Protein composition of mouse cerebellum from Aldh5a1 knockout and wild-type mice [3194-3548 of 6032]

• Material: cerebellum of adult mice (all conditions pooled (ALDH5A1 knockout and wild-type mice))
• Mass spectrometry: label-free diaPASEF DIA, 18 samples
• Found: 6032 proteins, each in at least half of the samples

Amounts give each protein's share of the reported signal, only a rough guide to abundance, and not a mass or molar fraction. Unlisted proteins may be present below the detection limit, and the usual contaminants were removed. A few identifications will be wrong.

Sbno1 (Protein strawberry notch homolog 1): 39 ppm; Msi1 (RNA-binding protein Musashi homolog 1): 39 ppm; Ppt1 (Palmitoyl-protein thioesterase 1): 39 ppm; Arvcf (Splicing regulator ARVCF): 39 ppm; Fcsk (L-fucose kinase): 39 ppm; Scaf8 (SR-related and CTD-associated factor 8): 39 ppm; Srp19 (Signal recognition particle 19 kDa protein): 39 ppm; Crtac1 (Cartilage acidic protein 1): 38 ppm; Cisd2 (CDGSH iron-sulfur domain-containing protein 2): 38 ppm; Ogfr (Opioid growth factor receptor): 38 ppm; Dut (Deoxyuridine 5'-triphosphate nucleotidohydrolase): 38 ppm; Nova2 (RNA-binding protein Nova-2): 38 ppm; Flrt3 (Leucine-rich repeat transmembrane protein FLRT3): 38 ppm; Sema4a (Semaphorin-4A): 38 ppm; Ppfia3 (Liprin-alpha-3): 38 ppm; Celf6 (CUGBP Elav-like family member 6): 38 ppm; Inpp5f (Phosphatidylinositide phosphatase SAC2): 38 ppm; Nup214 (Nuclear pore complex protein Nup214): 38 ppm; Tax1bp1 (Tax1-binding protein 1 homolog): 38 ppm; Pdlim4 (PDZ and LIM domain protein 4): 38 ppm; Actr3b (Actin-related protein 3B): 38 ppm; Ier3ip1 (Immediate early response 3-interacting protein 1): 38 ppm; Pcm1 (Pericentriolar material 1 protein): 38 ppm; Exoc4 (Exocyst complex component 4): 38 ppm; Lamc1 (Laminin subunit gamma-1): 38 ppm; Nup35 (Nucleoporin NUP35): 38 ppm; Zyx (Zyxin): 38 ppm.
Nop16 (Nucleolar protein 16): 38 ppm; Q80X32 (UPF0461 protein C5orf24 homolog): 38 ppm; Rab11fip5 (Rab11 family-interacting protein 5): 38 ppm; Vps36 (Vacuolar protein-sorting-associated protein 36): 38 ppm; Tmub1 (Transmembrane and ubiquitin-like domain-containing protein 1): 38 ppm; Mrpl21 (Large ribosomal subunit protein bL21m): 38 ppm; Cwc27 (Spliceosome-associated protein CWC27 homolog): 38 ppm; Lrrc8c (Volume-regulated anion channel subunit LRRC8C): 38 ppm; Dock9 (Dedicator of cytokinesis 9): 38 ppm; Txnrd2 (Thioredoxin reductase 2, mitochondrial): 38 ppm; Tex10 (Testis-expressed protein 10): 38 ppm; Myo1c (Unconventional myosin-Ic): 38 ppm; Hivep2 (Transcription factor HIVEP2): 38 ppm; Bcap31 (B-cell receptor-associated protein 31): 38 ppm; Adarb1 (Double-stranded RNA-specific editase 1): 38 ppm; Ppp1r9a (Neurabin-1): 38 ppm; Tln1 (Talin-1): 38 ppm; Hebp1 (Heme-binding protein 1): 38 ppm; Dynll2 (Dynein light chain 2, cytoplasmic): 38 ppm; Fam177a1 (Protein FAM177A1): 38 ppm; Tbrg4 (FAST kinase domain-containing protein 4): 38 ppm; Cnnm2 (Metal transporter CNNM2): 38 ppm; Sympk (Symplekin): 38 ppm; Maip1 (m-AAA protease-interacting protein 1, mitochondrial): 38 ppm; Kank4 (KN motif and ankyrin repeat domain-containing protein 4): 38 ppm; Rps15 (Small ribosomal subunit protein uS19): 38 ppm; Grsf1 (G-rich sequence factor 1): 38 ppm.
Nup58 (Nucleoporin p58/p45): 37 ppm; Mrpl9 (Large ribosomal subunit protein bL9m): 37 ppm; Msmo1 (Methylsterol monooxygenase 1): 37 ppm; Adhfe1 (Hydroxyacid-oxoacid transhydrogenase, mitochondrial): 37 ppm; Sh3pxd2b (SH3 and PX domain-containing protein 2B): 37 ppm; Ikbkg (NF-kappa-B essential modulator): 37 ppm; Slc38a2 (Sodium-coupled neutral amino acid symporter 2): 37 ppm; Chtop (Chromatin target of PRMT1 protein): 37 ppm; Gstt1 (Glutathione S-transferase theta-1): 37 ppm; Mertk (Tyrosine-protein kinase Mer): 37 ppm; Ric8b (Chaperone Ric-8B): 37 ppm; Vps35l (VPS35 endosomal protein-sorting factor-like): 37 ppm; Bcs1l (Mitochondrial chaperone BCS1): 37 ppm; Yipf6 (Protein YIPF6): 37 ppm; Mvb12b (Multivesicular body subunit 12B): 37 ppm; Hdac5 (Histone deacetylase): 37 ppm; Fhip2a (FHF complex subunit HOOK interacting protein 2A): 37 ppm; Amfr (E3 ubiquitin-protein ligase AMFR): 37 ppm; Smcr8 (Guanine nucleotide exchange protein SMCR8): 37 ppm; Psme3 (Proteasome activator complex subunit 3): 37 ppm; Itih2 (Inter-alpha-trypsin inhibitor heavy chain H2): 37 ppm; Smarcb1 (SWI/SNF-related matrix-associated actin-dependent regulator of chromatin subfamily B member 1): 37 ppm; Dennd10 (DENN domain-containing protein 10): 37 ppm; Rabgef1 (Rab5 GDP/GTP exchange factor): 37 ppm; Tkfc (Triokinase/FMN cyclase): 37 ppm; Pls1 (Plastin-1): 37 ppm; Dffa (DNA fragmentation factor subunit alpha): 37 ppm.
Rabgap1 (Rab GTPase-activating protein 1): 37 ppm; Mrpl28 (Large ribosomal subunit protein bL28m): 37 ppm; Snrk (SNF-related serine/threonine-protein kinase): 37 ppm; Dmwd (Dystrophia myotonica WD repeat-containing protein): 37 ppm; Ecpas (Proteasome adapter and scaffold protein ECM29): 37 ppm; Ppil4 (Peptidyl-prolyl cis-trans isomerase-like 4): 37 ppm; Phka1 (Phosphorylase b kinase regulatory subunit alpha, skeletal muscle isoform): 37 ppm; Myadm (Myeloid-associated differentiation marker): 37 ppm; Ppm1e (Protein phosphatase 1E): 37 ppm; Cers1 (Ceramide synthase 1): 37 ppm; Rraga (Ras-related GTP-binding protein A): 37 ppm; Extl2 (Exostosin-like 2): 37 ppm; Csdc2 (Cold shock domain-containing protein C2): 37 ppm; Elmo1 (Engulfment and cell motility protein 1): 37 ppm; Lingo1 (Leucine-rich repeat and immunoglobulin-like domain-containing nogo receptor-interacting protein 1): 37 ppm; Cox17 (Cytochrome c oxidase copper chaperone): 37 ppm; Cul1 (Cullin-1): 37 ppm; Ptpre (Receptor-type tyrosine-protein phosphatase epsilon): 37 ppm; Agrn (Agrin): 37 ppm; Nectin3 (Nectin-3): 37 ppm; Ubxn6 (UBX domain-containing protein 6): 37 ppm; Ryr3 (Ryanodine receptor 3): 37 ppm; Pde1c (Dual specificity calcium/calmodulin-dependent 3',5'-cyclic nucleotide phosphodiesterase 1C): 37 ppm; Gucy1a1 (Guanylate cyclase soluble subunit alpha-1): 37 ppm; Ist1 (IST1 homolog): 37 ppm; Clpb (Mitochondrial disaggregase): 37 ppm; Mrpl44 (Large ribosomal subunit protein mL44): 37 ppm.
Abhd10 (Palmitoyl-protein thioesterase ABHD10, mitochondrial): 37 ppm; Htatsf1 (17S U2 SnRNP complex component HTATSF1): 37 ppm; Prkcd (Protein kinase C delta type): 37 ppm; Bag2 (BAG family molecular chaperone regulator 2): 37 ppm; Ubash3b (Ubiquitin-associated and SH3 domain-containing protein B): 37 ppm; Pkia (cAMP-dependent protein kinase inhibitor alpha): 37 ppm; Col1a2 (Collagen alpha-2(I) chain): 37 ppm; Crlf3 (Cytokine receptor-like factor 3): 37 ppm; Vcam1 (Vascular cell adhesion protein 1): 37 ppm; Armc8 (Armadillo repeat-containing protein 8): 36 ppm; Vti1a (Vesicle transport through interaction with t-SNAREs homolog 1A): 36 ppm; Cdc34 (Ubiquitin-conjugating enzyme E2 R1): 36 ppm; Camk1d (Calcium/calmodulin-dependent protein kinase type 1D): 36 ppm; Mtfr1l (Mitochondrial fission regulator 1-like): 36 ppm; Pnn (Pinin): 36 ppm; Ehd4 (EH domain-containing protein 4): 36 ppm; Tprkb (EKC/KEOPS complex subunit Tprkb): 36 ppm; Lyplal1 (Lysophospholipase-like protein 1): 36 ppm; Hexa (Beta-hexosaminidase subunit alpha): 36 ppm; Tmem160 (Transmembrane protein 160): 36 ppm; Cntnap4 (Contactin-associated protein-like 4): 36 ppm; Stat1 (Signal transducer and activator of transcription): 36 ppm; Fetub (Fetuin-B): 36 ppm; Hmgcs2 (Hydroxymethylglutaryl-CoA synthase, mitochondrial): 36 ppm; Cd44 (CD44 antigen): 36 ppm; Thrsp (Thyroid hormone-inducible hepatic protein): 36 ppm; Ppp1r14c (Protein phosphatase 1 regulatory subunit 14C): 36 ppm.
Lrrc8a (Volume-regulated anion channel subunit LRRC8A): 36 ppm; Vbp1 (Prefoldin subunit 3): 36 ppm; Tns1 (Tensin-1): 36 ppm; Tnpo2 (Transportin-2): 36 ppm; Ccdc93 (Coiled-coil domain-containing protein 93): 36 ppm; Bltp1 (Bridge-like lipid transfer protein family member 1): 36 ppm; Taok2 (Serine/threonine-protein kinase TAO2): 36 ppm; Arhgap35 (Rho GTPase-activating protein 35): 36 ppm; Ube2j1 (Ubiquitin-conjugating enzyme E2 J1): 36 ppm; Retreg3 (Reticulophagy regulator 3): 36 ppm; Stat5a (Signal transducer and activator of transcription 5A): 36 ppm; Unc13b (Unc-13 homolog B): 36 ppm; Phf5a (PHD finger-like domain-containing protein 5A): 36 ppm; Uckl1 (Uridine-cytidine kinase-like 1): 36 ppm; Sh3kbp1 (SH3 domain-containing kinase-binding protein 1): 36 ppm; Nelfcd (Negative elongation factor D): 36 ppm; Zmynd8 (Zinc finger, MYND-type containing 8): 36 ppm; Nrxn3 (Neurexin-3): 36 ppm; Abcd2 (ATP-binding cassette sub-family D member 2): 36 ppm; Thoc3 (THO complex subunit 3): 36 ppm; Slc9a6 (Sodium/hydrogen exchanger 6): 36 ppm; Carmil2 (Capping protein, Arp2/3 and myosin-I linker protein 2): 36 ppm; Nit1 (Deaminated glutathione amidase): 36 ppm; Iap (IgE-binding protein): 36 ppm; Nherf2 (Na(+)/H(+) exchange regulatory cofactor NHE-RF): 36 ppm; Tars3 (Threonine--tRNA ligase 2, cytoplasmic): 36 ppm; Golga2 (Golgin A2): 36 ppm.
Gnpda2 (Glucosamine-6-phosphate deaminase 2): 36 ppm; Stk11 (Serine/threonine-protein kinase STK11): 36 ppm; Smpdl3a (Cyclic GMP-AMP phosphodiesterase SMPDL3A): 36 ppm; Chid1 (Chitinase domain-containing protein 1): 36 ppm; Arhgap12 (Rho GTPase-activating protein 12): 36 ppm; Mtap (S-methyl-5'-thioadenosine phosphorylase): 36 ppm; Zfand5 (AN1-type zinc finger protein 5): 36 ppm; Uba6 (Ubiquitin-like modifier-activating enzyme 6): 36 ppm; Ptgfrn (Prostaglandin F2 receptor negative regulator): 36 ppm; Lingo3 (Leucine-rich repeat and immunoglobulin-like domain-containing nogo receptor-interacting protein 3): 36 ppm; Eef1e1 (Eukaryotic translation elongation factor 1 epsilon-1): 36 ppm; Usp10 (Ubiquitin carboxyl-terminal hydrolase 10): 36 ppm; Gucy1a2 (Guanylate cyclase soluble subunit alpha-2): 36 ppm; Rab27a (Ras-related protein Rab-27A): 36 ppm; Coq6 (Ubiquinone biosynthesis monooxygenase COQ6, mitochondrial): 36 ppm; Grm3 (Metabotropic glutamate receptor 3): 36 ppm; Pdpk1 (3-phosphoinositide-dependent protein kinase 1): 36 ppm; Vps8 (Vacuolar protein sorting-associated protein 8 homolog): 36 ppm; Bag3 (BAG family molecular chaperone regulator 3): 36 ppm; Ttc19 (Tetratricopeptide repeat protein 19, mitochondrial): 36 ppm; Raph1 (Ras association (RalGDS/AF-6) and pleckstrin homology domains 1): 36 ppm; Ttc7b (Tetratricopeptide repeat protein 7B): 36 ppm; Mid1ip1 (Mid1-interacting protein 1): 36 ppm; Adgrl1 (Adhesion G protein-coupled receptor L1): 36 ppm; Sema7a (Semaphorin-7A): 36 ppm; Kndc1 (Kinase non-catalytic C-lobe domain-containing protein 1): 36 ppm; Clgn (Calmegin): 36 ppm.
Timm10b (Mitochondrial import inner membrane translocase subunit Tim10 B): 36 ppm; Gss (Glutathione synthetase): 36 ppm; Pomp (Proteasome maturation protein): 36 ppm; Trappc6b (Trafficking protein particle complex subunit 6B): 36 ppm; Cyb5b (Cytochrome b5 type B): 36 ppm; Vps28 (Vacuolar protein sorting-associated protein 28 homolog): 36 ppm; Srp9 (Signal recognition particle 9 kDa protein): 36 ppm; Tmem63b (Mechanosensitive cation channel TMEM63B): 36 ppm; Elp5 (Elongator complex protein 5): 35 ppm; Nufip2 (FMR1-interacting protein NUFIP2): 35 ppm; Pon2 (Serum paraoxonase/arylesterase 2): 35 ppm; Cit (Citron Rho-interacting kinase): 35 ppm; Flnb (Filamin-B): 35 ppm; Ciao1 (Probable cytosolic iron-sulfur protein assembly protein CIAO1): 35 ppm; Cog4 (Conserved oligomeric Golgi complex subunit 4): 35 ppm; Gabrg2 (Gamma-aminobutyric acid receptor subunit gamma-2): 35 ppm; Dgkh (Diacylglycerol kinase eta): 35 ppm; Pex14 (Peroxisomal membrane protein PEX14): 35 ppm; Arpp21 (cAMP-regulated phosphoprotein 21): 35 ppm; Zfp638 (Zinc finger protein 638): 35 ppm; Vps16 (Vacuolar protein sorting-associated protein 16 homolog): 35 ppm; Nanp (N-acylneuraminate-9-phosphatase): 35 ppm; Mrpl55 (Large ribosomal subunit protein mL55): 35 ppm; Ube2v2 (Ubiquitin-conjugating enzyme E2 variant 2): 35 ppm; Smpd2 (Sphingomyelin phosphodiesterase 2): 35 ppm; Ggps1 (Geranylgeranyl pyrophosphate synthase): 35 ppm; Man1a2 (Mannosyl-oligosaccharide 1,2-alpha-mannosidase IB): 35 ppm.
Iscu (Iron-sulfur cluster assembly enzyme ISCU): 35 ppm; Psme2 (Proteasome activator complex subunit 2): 35 ppm; Hook3 (Protein Hook homolog 3): 35 ppm; Trappc4 (Trafficking protein particle complex subunit 4): 35 ppm; Them6 (Protein THEM6): 35 ppm; Rasgrp2 (RAS guanyl-releasing protein 2): 35 ppm; Fam131b (Family with sequence similarity 131, member B): 35 ppm; Tcf4 (Transcription factor 4): 35 ppm; Mtnd4 (NADH-ubiquinone oxidoreductase chain 4): 35 ppm; Rab15 (Ras-related protein Rab-15): 35 ppm; Sdf2l1 (Stromal cell-derived factor 2-like protein 1): 35 ppm; Smarcd3 (SWI/SNF-related matrix-associated actin-dependent regulator of chromatin subfamily D member 3): 35 ppm; Larp6 (La-related protein 6): 35 ppm; Rusf1 (RUS family member 1): 35 ppm; Nsg1 (Neuronal vesicle trafficking-associated protein 1): 35 ppm; Jam3 (Junctional adhesion molecule C): 35 ppm; Tbc1d13 (TBC1 domain family member 13): 35 ppm; Sgtb (Small glutamine-rich tetratricopeptide repeat-containing protein beta): 35 ppm; Pik3r4 (Phosphoinositide 3-kinase regulatory subunit 4): 35 ppm; Pgs1 (CDP-diacylglycerol--glycerol-3-phosphate 3-phosphatidyltransferase, mitochondrial): 35 ppm; Ufsp2 (Ufm1-specific protease 2): 35 ppm; Washc4 (WASH complex subunit 4): 35 ppm; Serpinb1a (Leukocyte elastase inhibitor A): 35 ppm; Rap1gap2 (Rap1 GTPase-activating protein 2): 35 ppm; Apip (Methylthioribulose-1-phosphate dehydratase): 35 ppm; Sec16a (Protein transport protein Sec16A): 35 ppm; Nudt9 (ADP-ribose pyrophosphatase, mitochondrial): 35 ppm.
Ces1c (Carboxylesterase 1C): 35 ppm; Eml5 (Echinoderm microtubule-associated protein-like 5): 35 ppm; Cwc15 (Spliceosome-associated protein CWC15 homolog): 35 ppm; Tmem132a (Transmembrane protein 132A): 35 ppm; Vma22 (Vacuolar ATPase assembly protein VMA22): 35 ppm; Nucks1 (Nuclear ubiquitous casein and cyclin-dependent kinase substrate 1): 35 ppm; Eif2b5 (Translation initiation factor eIF2B subunit epsilon): 35 ppm; Ptprn2 (Receptor-type tyrosine-protein phosphatase N2): 35 ppm; Eefsec (Selenocysteine-specific elongation factor): 35 ppm; Ppp4r3a (Serine/threonine-protein phosphatase 4 regulatory subunit 3A): 35 ppm; Arid1b (AT-rich interactive domain-containing protein 1B): 35 ppm; Crocc2 (Ciliary rootlet coiled-coil protein 2): 35 ppm; Tmem126a (Transmembrane protein 126A): 35 ppm; Dhdh (Trans-1,2-dihydrobenzene-1,2-diol dehydrogenase): 35 ppm; Mrps2 (Small ribosomal subunit protein uS2m): 35 ppm; Q9CYI0 (Protein Njmu-R1): 35 ppm; Dpp8 (Dipeptidyl peptidase 8): 35 ppm; Rsf1 (Remodeling and spacing factor 1): 35 ppm; Wwp1 (NEDD4-like E3 ubiquitin-protein ligase WWP1): 35 ppm; Dym (Dymeclin): 35 ppm; Fam50a (Protein FAM50A): 35 ppm; Ndufaf3 (NADH dehydrogenase [ubiquinone] 1 alpha subcomplex assembly factor 3): 34 ppm; U2af1l4 (Splicing factor U2AF 26 kDa subunit): 34 ppm; Ankfy1 (Rabankyrin-5): 34 ppm; Yy1 (Transcriptional repressor protein YY1): 34 ppm; Bcr (Breakpoint cluster region protein): 34 ppm; Mrps15 (Small ribosomal subunit protein uS15m): 34 ppm.
Ilk (Scaffold protein ILK): 34 ppm; Plppr4 (Phospholipid phosphatase-related protein type 4): 34 ppm; Smarcc1 (SWI/SNF complex subunit SMARCC1): 34 ppm; Srp72 (Signal recognition particle subunit SRP72): 34 ppm; Abraxas2 (BRISC complex subunit Abraxas 2): 34 ppm; Gopc (Golgi-associated PDZ and coiled-coil motif-containing protein): 34 ppm; Cacnb3 (Voltage-dependent L-type calcium channel subunit beta-3): 34 ppm; Lars2 (Probable leucine--tRNA ligase, mitochondrial): 34 ppm; Prrc1 (Protein PRRC1): 34 ppm; Adgrb3 (Adhesion G protein-coupled receptor B3): 34 ppm; Oxa1l (Mitochondrial inner membrane protein OXA1L): 34 ppm; Lcp1 (Plastin-2): 34 ppm; Mtrex (Exosome RNA helicase MTR4): 34 ppm; Bicd2 (Protein bicaudal D homolog 2): 34 ppm; Ttyh3 (Protein tweety homolog 3): 34 ppm; Senp3 (Sentrin-specific protease 3): 34 ppm; Drg1 (Developmentally-regulated GTP-binding protein 1): 34 ppm; Psmd14 (26S proteasome non-ATPase regulatory subunit 14): 34 ppm; Sbds (Ribosome maturation protein SBDS): 34 ppm; Slc30a3 (Probable proton-coupled zinc antiporter SLC30A3): 34 ppm; Grik2 (Glutamate receptor ionotropic, kainate 2): 34 ppm; Ythdc2 (3'-5' RNA helicase YTHDC2): 34 ppm; Fnta (Protein farnesyltransferase/geranylgeranyltransferase type-1 subunit alpha): 34 ppm; Ralgapa1 (Ral GTPase activating protein, alpha subunit 1): 34 ppm; Syt5 (Synaptotagmin-5): 34 ppm; Anapc4 (Anaphase-promoting complex subunit 4): 34 ppm; Pitrm1 (Presequence protease, mitochondrial): 34 ppm.
Tlcd4 (TLC domain-containing protein 4): 34 ppm; Cpne2 (Copine-2): 34 ppm; Atp6ap2 (Renin receptor): 34 ppm; Sugp1 (SURP and G-patch domain-containing protein 1): 34 ppm; Map2k7 (Dual specificity mitogen-activated protein kinase kinase 7): 34 ppm; Anpep (Aminopeptidase N): 34 ppm; Trappc5 (Trafficking protein particle complex subunit 5): 34 ppm; Srsf9 (Serine/arginine-rich splicing factor 9): 34 ppm; Pkp4 (Plakophilin-4): 34 ppm; Rnf126 (E3 ubiquitin-protein ligase RNF126): 34 ppm; Arl15 (ADP-ribosylation factor-like protein 15): 34 ppm; Egfr (Epidermal growth factor receptor): 34 ppm; Bax (Apoptosis regulator BAX): 34 ppm; Dhrs7b (Dehydrogenase/reductase SDR family member 7B): 34 ppm; Cpne3 (Copine-3): 34 ppm; Evl (Ena/VASP-like protein): 34 ppm; Prpf38b (Pre-mRNA-splicing factor 38B): 34 ppm; Xab2 (Pre-mRNA-splicing factor SYF1): 34 ppm; F6ZGI7: 34 ppm; Pde1b (Dual specificity calcium/calmodulin-dependent 3',5'-cyclic nucleotide phosphodiesterase 1B): 34 ppm; Nid2 (Nidogen-2): 34 ppm; Glipr2 (Golgi-associated plant pathogenesis-related protein 1): 34 ppm; Pdlim5 (ENH isoform 1d): 34 ppm; Tomm22 (Mitochondrial import receptor subunit TOM22 homolog): 34 ppm; Naa30 (N-alpha-acetyltransferase 30): 34 ppm; Ndufaf7 (Protein arginine methyltransferase NDUFAF7, mitochondrial): 34 ppm; Pcdhgc3 (Protocadherin gamma-C3): 34 ppm.
Prodh (Proline dehydrogenase 1, mitochondrial): 34 ppm; Sra1 (Steroid receptor RNA activator 1): 34 ppm; Slc25a36 (Solute carrier family 25 member 36): 34 ppm; Rp2 (Protein XRP2): 34 ppm; Trappc9 (Trafficking protein particle complex subunit 9): 34 ppm; Padi2 (Protein-arginine deiminase type-2): 34 ppm; Pnpla8 (Calcium-independent phospholipase A2-gamma): 34 ppm; Fez1 (Fasciculation and elongation protein zeta-1): 34 ppm; Txndc9 (Thioredoxin domain-containing protein 9): 34 ppm; Hikeshi (Protein Hikeshi): 34 ppm; Unc13a (Protein unc-13 homolog A): 34 ppm; Usp4 (Ubiquitin carboxyl-terminal hydrolase 4): 34 ppm; Bnip1 (Vesicle transport protein SEC20): 34 ppm; Tle3 (Transducin-like enhancer protein 3): 34 ppm; Commd2 (COMM domain-containing protein 2): 34 ppm; Q8BGK9 (Uncharacterized protein C3orf18 homolog): 34 ppm; Gabrb3 (Gamma-aminobutyric acid receptor subunit beta-3): 33 ppm; Bzw2 (eIF5-mimic protein 1): 33 ppm; Castor2 (Cytosolic arginine sensor for mTORC1 subunit 2): 33 ppm; Agt (Angiotensinogen): 33 ppm; Numa1 (Nuclear mitotic apparatus protein 1): 33 ppm; Dhx30 (ATP-dependent RNA helicase DHX30): 33 ppm; Chmp6 (Charged multivesicular body protein 6): 33 ppm; Mrpl54 (Large ribosomal subunit protein mL54): 33 ppm; Tbc1d15 (TBC1 domain family member 15): 33 ppm; Spns1 (Protein spinster homolog 1): 33 ppm; Pdzd11 (PDZ domain-containing protein 11): 33 ppm.
Senp7 (Sentrin-specific protease 7): 33 ppm; Sv2c (Synaptic vesicle glycoprotein 2C): 33 ppm; Stard10 (START domain-containing protein 10): 33 ppm; Commd10 (COMM domain-containing protein 10): 33 ppm.